APEX2-LC3B proximity labelling of protease-protected autophagosome content in wild-type mouse embryonic fibroblasts, with versus without biotin-phenol

Immortalized mouse embryonic fibroblasts with wild-type TBK1 stably expressed LC3B fused to the engineered peroxidase APEX2. LC3B sits on autophagosome membranes. When the cells are given biotin-phenol and a brief pulse of hydrogen peroxide, APEX2 biotinylates proteins close to it. Homogenates were then digested with proteinase K so that only membrane-protected material survived, and biotinylated proteins were captured on streptavidin. Cells treated the same way but without biotin-phenol serve as the background control, so proteins higher with biotin-phenol are candidate autophagosome contents.

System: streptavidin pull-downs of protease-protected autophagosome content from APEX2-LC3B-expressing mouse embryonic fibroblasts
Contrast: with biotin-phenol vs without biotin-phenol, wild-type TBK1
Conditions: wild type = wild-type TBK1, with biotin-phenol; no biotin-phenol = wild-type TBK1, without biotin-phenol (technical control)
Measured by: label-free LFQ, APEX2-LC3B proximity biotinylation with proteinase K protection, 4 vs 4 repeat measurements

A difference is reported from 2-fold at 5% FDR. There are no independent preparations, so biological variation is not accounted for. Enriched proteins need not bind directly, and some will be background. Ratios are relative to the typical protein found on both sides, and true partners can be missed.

Of 389 proteins compared, 22 were enriched.

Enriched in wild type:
Cltc [Q68FD5]: 11x, 4/4 agree; Grb10 [Q60760]: 7x, 4/4 agree; Vdac3 [Q60931]: 6.1x, 4/4 agree; Ifitm3 [Q9CQW9]: 5.7x, 4/4 agree; Nedd4 [P46935]: 5.5x, 4/4 agree; Lrp1 [Q91ZX7]: 5.2x, 4/4 agree; Pdcd6ip [Q9WU78]: 5.1x, 4/4 agree; P4hb [P09103]: 4x, 4/4 agree; Plscr3 [Q9JIZ9]: 3.8x, 3/3 agree; Pdia6 [Q922R8]: 3.5x, 4/4 agree; Prdx4 [O08807]: 3x, 4/4 agree.
Gnas [P63094]: 3x, 4/4 agree; Vdac2 [Q60930]: 2.8x, 4/4 agree; Tmed10 [Q9D1D4]: 2.7x, 4/4 agree; Canx [P35564]: 2.6x, 4/4 agree; Arl8b [Q9CQW2]: 2.5x, 3/3 agree; Tax1bp1 [Q3UKC1]: 2.5x, 4/4 agree; Atp6v0a2 [P15920]: 2.1x, 4/4 agree.

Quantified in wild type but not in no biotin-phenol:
Itgb1 [P09055]: 4/4 replicates; Lamp1 [P11438]: 4/4 replicates; H2-K1 [P01902]: 4/4 replicates; Nbr1 [P97432]: 4/4 replicates.

The selective autophagy receptors NBR1 and TAX1BP1 stand out, as do the lysosomal and late-endocytic membrane proteins LAMP1 and ARL8B, and the V-ATPase a2 subunit. Several endoplasmic reticulum proteins are also enriched, including calnexin, protein disulfide-isomerases, peroxiredoxin-4 and TMED10. Proximity labelling combined with protease protection enriches for autophagosome contents but does not purify them, so some hits may come from neighbouring or co-sedimenting membranes. The four replicates per condition are technical repeats from two independent experiments, not independent biological samples.